Title: Mycolicibacterium smegmatis Probable cold shock protein A (cspA)

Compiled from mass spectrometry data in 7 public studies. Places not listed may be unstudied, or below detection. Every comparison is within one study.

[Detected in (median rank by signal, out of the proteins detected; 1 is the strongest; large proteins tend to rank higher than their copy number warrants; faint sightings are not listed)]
cultured cells; no. 32 of 2800 (7 studies, 24 to 980)

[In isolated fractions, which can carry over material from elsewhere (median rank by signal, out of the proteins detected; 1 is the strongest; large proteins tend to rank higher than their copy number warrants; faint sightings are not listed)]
cultured cells, ribosomes; no. 420 of 3100 (1 study)

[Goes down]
Mycolicibacterium smegmatis MC2 155 cultures grown in 7H9 medium | heat shock 45 °C for 3 h vs 37 °C, wild type | 2x (n=3)